Title: PF3D7_0929700 Uncharacterized protein, Plasmodium falciparum [A0A143ZXG1]

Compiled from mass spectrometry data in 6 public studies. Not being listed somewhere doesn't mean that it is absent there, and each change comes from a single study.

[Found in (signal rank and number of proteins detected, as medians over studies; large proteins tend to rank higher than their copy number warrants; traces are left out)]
stage V gametocytes  rank 1200 of 2300 (1 study)
gametocytes  rank 1900 of 3300 (2 studies, 890 to 2900)
cultured cells  rank 2600 of 3900 (2 studies, 2400 to 2700)
asexual blood stage (Plasmodium falciparum with Homo sapiens)  rank 4000 of 5900 (1 study)

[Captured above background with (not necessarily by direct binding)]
rapalog vs no rapalog (C-terminal miniTurbo) [streptavidin pull-downs from asynchronous blood-stage Plasmodium falciparum parasites with endogenously tagged AP1 mu subunit and C-terminally fused miniTurbo]: 3.4× (n=2)